LPC 16:0_0:0

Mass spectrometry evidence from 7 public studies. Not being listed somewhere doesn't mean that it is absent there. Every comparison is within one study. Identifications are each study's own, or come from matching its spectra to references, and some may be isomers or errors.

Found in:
  blood plasma (Homo sapiens): 2 studies
  head (Drosophila melanogaster): 1 study
  U2OS cells (Homo sapiens): 1 study
  liver (Macaca fascicularis): 1 study
  blood serum (Macaca fascicularis): 1 study
  hepatic portal vein serum (Macaca fascicularis): 1 study
  blood plasma (Mus musculus): 1 study
  liver (Rattus norvegicus): 1 study